**High-fat diet versus chow: cecal polar metabolites in 129S1/SvImJ mice**

129S1/SvImJ mice were either kept on standard chow or fed a diet with 60% of calories from fat from 7 to 11 weeks of age. The high-fat group received placebo drinking water. Cecal contents were then analysed by hydrophilic-interaction LC-MS in positive ion mode. Changing the diet alters both the substrates reaching the cecum and the composition of the gut bacteria.

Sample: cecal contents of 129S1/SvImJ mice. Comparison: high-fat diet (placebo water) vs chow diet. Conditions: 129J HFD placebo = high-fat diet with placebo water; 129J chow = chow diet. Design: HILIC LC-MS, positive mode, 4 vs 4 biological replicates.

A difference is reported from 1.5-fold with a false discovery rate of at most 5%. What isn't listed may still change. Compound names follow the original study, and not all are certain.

Of 96 compounds compared, 11 were higher and 20 lower in “129J HFD placebo” than in “129J chow”.

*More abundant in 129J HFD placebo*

| Metabolite | Factor | Replicates agreeing |
| --- | --- | --- |
| CAR 18:0 | 9.7-fold | 4/4 |
| CAR 16:0;O | 7-fold | 4/4 |
| 3-Hydroxyanthranilic acid | 5.8-fold | 4/4 |
| Imidazoleacetic acid | 5.5-fold | 4/4 |
| Valine | 3.9-fold | 4/4 |
| Asparagine | 3.8-fold | 4/4 |
| CAR 20:0 | 3.4-fold | 4/4 |
| CAR 16:0 | 2.7-fold | 4/4 |
| Deoxycytidine | 2.6-fold | 4/4 |
| Thiamine | 2.4-fold | 4/4 |
| 5-Hydroxytryptophan | 1.6-fold | 4/4 |

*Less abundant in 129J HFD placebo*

| Compound | Factor | Replicates agreeing |
| --- | --- | --- |
| N-Acetylhistamine | 28-fold | 4/4 |
| cis-3-Hydroxyproline | 24-fold | 4/4 |
| Xanthosine | 15-fold | 4/4 |
| Histamine | 15-fold | 4/4 |
| Glycerophosphocholine | 12-fold | 4/4 |
| Pipecolic acid | 5.2-fold | 4/4 |
| CAR 14:2 | 5.1-fold | 4/4 |
| Dimethylglycine | 5-fold | 4/4 |
| 5'-Methylthioadenosine | 5-fold | 4/4 |
| 5-Aminolevulinic acid | 4.9-fold | 4/4 |
| Dimethylarginine | 4.3-fold | 4/4 |
| N6,N6,N6-Trimethyllysine | 4-fold | 4/4 |
| Adenosine | 3.4-fold | 4/4 |
| S-Adenosylmethionine | 3.4-fold | 4/4 |
| NMMA | 2.9-fold | 4/4 |
| Aspartic acid | 2.7-fold | 4/4 |
| Thymidine | 2.5-fold | 4/4 |
| CAR 18:1;O | 2.5-fold | 4/4 |
| Glutamic acid | 2.4-fold | 4/4 |
| Phosphocholine | 2.2-fold | 4/4 |

On the high-fat diet, histamine and its product N-acetylhistamine drop sharply, as do cis-3-hydroxyproline and xanthosine. Long-chain acylcarnitines such as CAR 18:0 and hydroxylated CAR 16:0 rise.